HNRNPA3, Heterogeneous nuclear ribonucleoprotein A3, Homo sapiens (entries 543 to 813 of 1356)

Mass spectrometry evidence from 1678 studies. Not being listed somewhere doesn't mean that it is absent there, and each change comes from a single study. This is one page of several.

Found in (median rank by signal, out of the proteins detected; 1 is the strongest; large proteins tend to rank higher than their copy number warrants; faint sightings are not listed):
- iPSC-derived astrocytes (Homo sapiens with JC polyomavirus)  rank 410 of 7600 (1 study)
- endothelial cells  rank 240 of 2700 (2 studies, 170 to 310)
- premotor cortex  rank 290 of 3700 (1 study)
- bone marrow mesenchymal stromal cells  rank 330 of 4800 (2 studies, 210 to 450)
- lung  rank 250 of 2900 (10 studies, middle half 140 to 390)
- lymphoma cell lines  rank 460 of 9100 (1 study)
- glomerulus  rank 190 of 1600 (6 studies, 140 to 440)
- olfactory mucosa  rank 280 of 3300 (1 study)
- iPSC-derived neural stem cells (Homo sapiens with Zika virus)  rank 180 of 1500 (1 study)
- ascending colon  rank 230 of 2300 (1 study)
- brainstem organoids  rank 260 of 3000 (1 study)
- GP2d cells  rank 380 of 6200 (1 study)
- myoblasts (Homo sapiens with Zika virus)  rank 280 of 3300 (1 study)
- CaOV3 cells  rank 340 of 5000 (1 study)
- pancreatic cancer cell lines  rank 290 of 3500 (1 study)
- outer foreskin  rank 120 of 600 (1 study)
- SQ20B cells  rank 280 of 3200 (1 study)
- K029A cells  rank 400 of 6600 (1 study)
- meningioma  rank 160 of 1100 (3 studies, 160 to 290)
- UPMM2 cells  rank 270 of 3000 (1 study)
- blastocyst  rank 370 of 5800 (1 study)
- skin fibroblasts  rank 310 of 3900 (10 studies, middle half 220 to 680)
- Huh7 cells (Homo sapiens with Poliovirus)  rank 210 of 1800 (1 study)
- A1847 cells  rank 320 of 4400 (1 study)
- UMRC-2 cells  rank 240 of 2400 (1 study)
- iPSC-derived neuronal cells  rank 430 of 7600 (1 study)
- MDA-MB-436 cells  rank 200 of 1600 (1 study)
- pelvis  rank 360 of 5400 (1 study)
- HFF-1 cells (Homo sapiens with Human betaherpesvirus 5)  rank 350 of 5100 (1 study)
- RERF-LC-KJ cells  rank 280 of 3300 (1 study)
- A549-hACE2 cells (Homo sapiens with Severe acute respiratory syndrome coronavirus 2)  rank 410 of 6700 (1 study)
- LNCaP AI cells  rank 410 of 6700 (1 study)
- HCC827 cells  rank 340 of 4500 (2 studies, 200 to 480)
- Huh7 cells (Homo sapiens with Zika virus)  rank 210 of 1800 (1 study)
- iPSC-derived neural stem cells (Homo sapiens with Dengue virus)  rank 190 of 1500 (1 study)
- granulosa cells  rank 320 of 4000 (4 studies, 160 to 450)
- Flp-In T-REx 293 cells  rank 460 of 8300 (1 study)
- neural retina  rank 140 of 810 (1 study)
- SiHa cells (Homo sapiens with Human papillomavirus type 16)  rank 320 of 3900 (1 study)
- olfactory neuroepithelial cells  rank 280 of 2900 (1 study)
- A549 cells (Homo sapiens with Influenza B virus)  rank 370 of 5300 (1 study)
- SW1463 cells  rank 470 of 8600 (1 study)
- OVSAHO cells  rank 360 of 5000 (1 study)
- fibroblasts (Homo sapiens with Murine respirovirus)  rank 440 of 7300 (1 study)
- cartilage chondrocytes  rank 290 of 3100 (1 study)
- dental pulp  rank 150 of 870 (1 study)
- A549-hACE2 cells  rank 420 of 6700 (1 study)
- nasal mucosa  rank 260 of 2400 (2 studies, 230 to 290)
- retinal pigment epithelium  rank 440 of 7100 (1 study)
- mature scar  rank 200 of 1400 (1 study)
- osteosarcoma cells  rank 440 of 7100 (1 study)
- glioblastoma  rank 310 of 3400 (8 studies, middle half 210 to 630)
- HD-MB03 cells  rank 350 of 4300 (2 studies, 160 to 530)
- high-grade glioma  rank 310 of 3500 (2 studies, 280 to 350)
- iPSC-derived dopaminergic neurons  rank 500 of 8800 (1 study)
- bone marrow mesenchymal progenitor cells  rank 310 of 3500 (1 study)
- cancer-associated fibroblasts  rank 440 of 6700 (2 studies, 170 to 710)
- small airway  rank 270 of 2600 (1 study)
- kidney tubules  rank 380 of 5000 (1 study)
- glomeruli  rank 220 of 1600 (3 studies, 180 to 340)
- MEL202 R625G-DEG cells  rank 480 of 7900 (1 study)
- bile duct  rank 280 of 2800 (2 studies, 170 to 390)
- RPE1 cells  rank 290 of 3000 (6 studies, 220 to 1000)
- adrenal medulla  rank 270 of 2400 (1 study)
- esophagus  rank 290 of 2800 (6 studies, 200 to 480)
- stem cell-derived cardiomyocyte aggregates  rank 340 of 4000 (1 study)
- iPSC-derived retinal pigment epithelium  rank 480 of 7600 (1 study)
- gingiva  rank 210 of 1400 (1 study)
- myotubes  rank 280 of 2500 (3 studies, 110 to 860)
- intestinal epithelial cell monolayers  rank 410 of 5500 (1 study)
- colorectal cancer organoids  rank 380 of 4600 (4 studies, 79 to 1000)
- 1BR3-hTERT cells  rank 480 of 7400 (1 study)
- bladder cancer cell lines  rank 390 of 4900 (1 study)
- ovarian clear cell carcinoma cells  rank 440 of 6100 (1 study)
- PC-3 cells  rank 410 of 5200 (9 studies, middle half 320 to 720)
- diffuse intrinsic pontine glioma cells  rank 290 of 2600 (1 study)
- breast  rank 270 of 2300 (6 studies, 130 to 430)
- neuroepithelial stem cells  rank 320 of 3200 (1 study)
- MelJuSo cells  rank 410 of 5000 (2 studies, 220 to 590)
- NCM460 cells  rank 210 of 1300 (1 study)
- tumor interstitial fluid  rank 280 of 2200 (1 study)
- thoracic aorta  rank 480 of 6800 (1 study)
- luminal progenitor cells  rank 450 of 5800 (1 study)
- H226 cells  rank 330 of 3100 (1 study)
- retina  rank 380 of 4100 (2 studies, 160 to 590)
- MCF7 and T47D cells  rank 510 of 7400 (1 study)
- aortic valve  rank 360 of 3800 (1 study)
- adrenal gland  rank 470 of 6300 (3 studies, 300 to 600)
- monocyte-derived macrophages  rank 370 of 3900 (10 studies, middle half 230 to 450)
- giant cell tumor of bone cells  rank 500 of 7000 (1 study)
- breast lobules  rank 180 of 900 (1 study)
- HFFF-TERT fibroblasts (Homo sapiens with human cytomegalovirus)  rank 450 of 5800 (1 study)
- U-87 MG cells  rank 430 of 5200 (4 studies, 210 to 1600)
- inner foreskin  rank 140 of 580 (1 study)
- colon goblet cells  rank 490 of 6800 (1 study)
- DU145 cells  rank 470 of 6200 (2 studies, 260 to 680)
- blood neutrophils  rank 380 of 3800 (9 studies, middle half 310 to 510)
- OCI-Ly1 cells  rank 540 of 7900 (1 study)
- pancreatic neuroendocrine neoplasm  rank 510 of 7000 (1 study)
- vertebra  rank 460 of 5700 (1 study)
- choroid plexus organoids  rank 490 of 6300 (1 study)
- GSC456 glioblastoma stem cells  rank 520 of 7000 (1 study)
- rectal cancer  rank 390 of 4000 (1 study)
- cervical squamous cell carcinoma cells  rank 500 of 6300 (1 study)
- KGN cells  rank 400 of 4100 (3 studies, 230 to 450)
- Huh1 cells  rank 480 of 5900 (2 studies, 270 to 690)
- medulla-derived Silk-Ovarioids  rank 150 of 580 (1 study)
- epithelium overlying fibroblastic foci  rank 320 of 2500 (1 study)
- temporal cortex  rank 440 of 4800 (2 studies, 420 to 460)
- urothelial tumoroids  rank 390 of 3800 (1 study)
- nasal epithelium ALI culture  rank 420 of 4300 (1 study)
- C-33 A cells  rank 240 of 1400 (1 study)
- SW1990 cells  rank 540 of 7000 (1 study)
- HEK293T cells (Homo sapiens with Human immunodeficiency virus 1)  rank 180 of 800 (1 study)
- urothelial tumor cells  rank 390 of 3700 (1 study)
- iPSC-derived neural stem cells  rank 250 of 1500 (1 study)
- SUIT-2.028 cells  rank 270 of 1700 (1 study)
- dorsolateral prefrontal cortex  rank 350 of 2800 (1 study)
- pancreatic stroma  rank 300 of 2000 (1 study)
- prostate tumor xenograft  rank 260 of 1500 (1 study)
- HEK293A cells  rank 440 of 4400 (1 study)
- right atrium  rank 480 of 5200 (2 studies, 450 to 500)
- hTERT RPE-1 cells  rank 560 of 7100 (3 studies, 400 to 660)
- HGEK-16 gingival keratinocytes (Homo sapiens with Aggregatibacter aphrophilus with Aggregatibacter actinomycetemcomitans)  rank 380 of 3300 (1 study)
- cerebral cortex  rank 450 of 4600 (6 studies, 270 to 730)
- duodenum  rank 240 of 1300 (2 studies, 110 to 370)
- THP-1 macrophages (Homo sapiens with Vaccinia virus)  rank 570 of 7200 (1 study)
- intrahepatic cholangiocarcinoma cell lines  rank 340 of 2700 (1 study)
- skin  rank 300 of 2000 (15 studies, middle half 250 to 480)
- SK-N-BE(2) cells  rank 550 of 6600 (2 studies, 70 to 1000)
- SCC61 cells  rank 390 of 3300 (1 study)
- 92-1 cells  rank 370 of 2900 (1 study)
- osteoblasts  rank 580 of 7100 (1 study)
- low-grade serous ovarian cancer cells  rank 400 of 3400 (1 study)
- 786-O cells  rank 300 of 1900 (2 studies, 140 to 450)
- dermal fibroblasts  rank 500 of 5300 (10 studies, middle half 310 to 740)
- nasal epithelium ALI culture (Homo sapiens with Severe acute respiratory syndrome coronavirus 2)  rank 450 of 4300 (1 study)
- 3D intestinal model (Homo sapiens with Entamoeba histolytica)  rank 240 of 1200 (1 study)
- astrocytes  rank 440 of 4000 (3 studies, 71 to 670)
- HGEK-16 gingival keratinocytes (Homo sapiens with Aggregatibacter aphrophilus)  rank 400 of 3300 (1 study)
- trigeminal ganglion  rank 340 of 2300 (1 study)
- HGEK-16 gingival keratinocytes  rank 390 of 3100 (1 study)
- kidney cortex  rank 400 of 3100 (3 studies, 360 to 470)
- visceral adipose tissue  rank 340 of 2300 (3 studies, 300 to 630)
- testicular peritubular cells  rank 360 of 2600 (2 studies, 340 to 380)
- cortex-derived Silk-Ovarioids  rank 170 of 580 (1 study)
- fibroblastic foci  rank 320 of 2000 (2 studies, 160 to 480)
- olfactory bulb  rank 400 of 3000 (2 studies, 240 to 550)
- neutrophils  rank 400 of 3100 (4 studies, 350 to 740)
- kidney  rank 360 of 2500 (9 studies, middle half 130 to 460)
- CHME3 cells  rank 440 of 3800 (1 study)
- type 1 skeletal muscle fibers  rank 310 of 1900 (1 study)
- H1792 cells  rank 390 of 2900 (1 study)
- 3D bone model  rank 420 of 3300 (1 study)
- type 2 skeletal muscle fibers  rank 320 of 1900 (1 study)
- coronary artery smooth muscle cells  rank 440 of 3600 (2 studies, 410 to 480)
- HCT-15 cells  rank 560 of 5900 (2 studies, 250 to 880)
- esophageal epithelium  rank 370 of 2500 (1 study)
- vertebra bone marrow  rank 550 of 5400 (1 study)
- epithelial cells  rank 400 of 2900 (1 study)
- synovial fibroblasts  rank 480 of 4100 (2 studies, 400 to 560)
- aortic endothelial cells  rank 590 of 6100 (2 studies, 260 to 920)
- trophectoderm stem cells  rank 410 of 3000 (1 study)
- jejunal enteroids  rank 620 of 6700 (1 study)
- A549 cells (Homo sapiens with Simian adenovirus Y25 with Severe acute respiratory syndrome coronavirus 2)  rank 600 of 6400 (1 study)
- placenta  rank 300 of 1600 (3 studies, 290 to 320)
- Caki-1 cells  rank 360 of 2200 (3 studies, 150 to 540)
- LN-229 cells  rank 340 of 2000 (2 studies, 99 to 580)
- ileal surface epithelium  rank 250 of 1100 (1 study)
- stem cell-derived cerebral organoids  rank 580 of 5600 (1 study)
- DAOY cells  rank 600 of 5900 (2 studies, 590 to 610)
- middle temporal gyrus  rank 450 of 3200 (1 study)
- skin mast cells  rank 420 of 2900 (1 study)
- left atrium  rank 570 of 5300 (1 study)
- placenta barrier model  rank 660 of 7000 (1 study)
- HGEK-16 gingival keratinocytes (Homo sapiens with Aggregatibacter actinomycetemcomitans)  rank 460 of 3300 (1 study)
- LX-2 cells  rank 680 of 7300 (2 studies, 590 to 780)
- hepatic progenitor cells  rank 460 of 3400 (1 study)
- hepatocytes  rank 480 of 3500 (7 studies, 390 to 1600)
- SNU-C5 cells (Homo sapiens with Escherichia coli)  rank 770 of 9100 (1 study)
- melanoma  rank 690 of 7300 (3 studies, 250 to 1200)
- prefrontal cortex  rank 580 of 5000 (2 studies, 530 to 620)
- SeAx cells  rank 480 of 3500 (1 study)
- sensorimotor cortex  rank 470 of 3200 (1 study)
- lymphoblastoid cells  rank 500 of 3600 (2 studies, 410 to 580)
- 3D intestinal model  rank 270 of 1100 (1 study)
- leukocytes  rank 240 of 880 (1 study)
- endometrial organoids  rank 280 of 1100 (1 study)
- adipose tissue mast cells  rank 470 of 3000 (1 study)
- foreskin fibroblasts  rank 470 of 3000 (3 studies, 190 to 490)
- femoral artery  rank 520 of 3600 (1 study)
- Huh-7 Lunet cells  rank 450 of 2700 (1 study)
- liver  rank 600 of 4700 (21 studies, middle half 460 to 750)
- pelvis bone marrow  rank 650 of 5500 (1 study)
- brown adipocytes  rank 490 of 3100 (1 study)
- oral squamous cell carcinoma tissue  rank 360 of 1700 (1 study)
- Tig120 fibroblasts  rank 520 of 3500 (1 study)
- infrarenal aorta  rank 430 of 2300 (1 study)
- sonicate fluid  rank 380 of 1900 (2 studies, 290 to 480)
- intestinal organoid monolayers (Homo sapiens with microbial community)  rank 710 of 6300 (1 study)
- gingival fibroblasts (Homo sapiens with Human alphaherpesvirus 1)  rank 640 of 5200 (1 study)
- subcutaneous adipose tissue  rank 500 of 3100 (4 studies, 390 to 1900)
- articular cartilage  rank 560 of 3800 (2 studies, 270 to 840)
- embryo  rank 310 of 1200 (1 study)
- cartilage  rank 230 of 620 (1 study)
- SU-DIPGXIII cells  rank 460 of 2600 (1 study)
- occipital cortex  rank 560 of 3800 (1 study)
- liver spheroids  rank 560 of 3700 (2 studies, 430 to 680)
- MDA-MB-415 cells  rank 590 of 4000 (1 study)
- hepatocyte spheroids  rank 520 of 3200 (3 studies, 470 to 580)
- vertebral bone marrow  rank 260 of 760 (1 study)
- cerebellar cortex  rank 320 of 1100 (2 studies, 260 to 370)
- heart  rank 550 of 3500 (4 studies, 220 to 990)
- SNU-C5 cells  rank 840 of 8000 (1 study)
- jaw bone  rank 130 of 190 (1 study)
- colon submucosa/wall  rank 520 of 3000 (1 study)
- distal colon  rank 370 of 1600 (1 study)
- LS1034 cells  rank 830 of 7900 (1 study)
- myoblasts  rank 490 of 2700 (2 studies, 270 to 710)
- kidney tubulointerstitium  rank 790 of 6800 (1 study)
- mammary gland  rank 300 of 950 (1 study)
- amnion  rank 450 of 2100 (1 study)
- maternal-fetal contact region  rank 340 of 1200 (1 study)
- epidermis  rank 420 of 1900 (5 studies, 330 to 580)
- proximal colon  rank 390 of 1600 (1 study)
- thyroid  rank 440 of 1900 (3 studies, 190 to 820)
- HCC1937 cells  rank 630 of 4100 (1 study)
- SaOS-2 cells  rank 830 of 7000 (1 study)
- T24 cells  rank 660 of 4400 (4 studies, 200 to 3400)
- synovial membrane  rank 840 of 7000 (1 study)
- urinary bladder  rank 560 of 3100 (2 studies, 360 to 760)
- T-ALL cells  rank 700 of 4800 (2 studies, 57 to 1300)
- peritoneum  rank 180 of 320 (1 study)
- coronary artery  rank 300 of 880 (1 study)
- MSTO-211H spheroids  rank 200 of 360 (1 study)
- hippocampus  rank 660 of 4100 (4 studies, 620 to 950)
- thrombus  rank 500 of 2300 (1 study)
- HFFF2 cells  rank 860 of 6700 (1 study)
- H4 neuroglioma cells  rank 620 of 3500 (1 study)
- tubulointerstitium  rank 380 of 1300 (1 study)
- intestine  rank 520 of 2400 (2 studies, 200 to 850)
- brain  rank 740 of 4700 (5 studies, 290 to 1300)
- LM2 cells  rank 930 of 7400 (1 study)
- germinal vesicle oocytes  rank 840 of 6000 (1 study)
- bone marrow mesenchymal stem cells  rank 690 of 4000 (3 studies, 440 to 1100)
- chorionic villi  rank 370 of 1100 (2 studies, 160 to 590)
- macrophages  rank 670 of 3600 (2 studies, 450 to 880)
- pancreatic tumor stroma  rank 490 of 1900 (1 study)
- ReN-derived astrocytes  rank 540 of 2300 (1 study)
- stratum corneum  rank 660 of 3500 (1 study)
- frontal cortex  rank 660 of 3500 (6 studies, 380 to 2100)
- terminal ileum  rank 440 of 1500 (1 study)
- dermal microvascular endothelial cells  rank 930 of 6700 (2 studies, 500 to 1400)
- CA1 region of hippocampus  rank 830 of 5300 (1 study)
- 22Rv1 cells  rank 810 of 5100 (9 studies, middle half 400 to 1400)
- right atrial appendage  rank 720 of 3900 (1 study)
- limbal epithelial stem cells  rank 740 of 4100 (1 study)
- decidua  rank 500 of 1900 (1 study)
- pancreatic ductal adenocarcinoma cells  rank 440 of 1400 (1 study)
- HFFF2 cells (Homo sapiens with Human betaherpesvirus 5)  rank 960 of 6800 (1 study)
- tumor  rank 930 of 6200 (1 study)
- mitral valve  rank 510 of 1900 (2 studies, 480 to 540)
- Panc 10.05 cells  rank 870 of 5500 (1 study)
- skin dermal-epidermal junction  rank 360 of 920 (1 study)
- bronchoalveolar lavage fluid  rank 530 of 2000 (3 studies, 410 to 630)
- carotid atherosclerotic plaque  rank 670 of 3000 (2 studies, 440 to 910)
- bone marrow leukemic blasts  rank 570 of 2200 (1 study)
- jejunal mucosa  rank 990 of 6400 (1 study)
- MCF7-TR cells  rank 440 of 1300 (1 study)
- outer annulus fibrosus  rank 480 of 1500 (1 study)
- MDA-MB-231-LM2 cells  rank 930 of 5600 (1 study)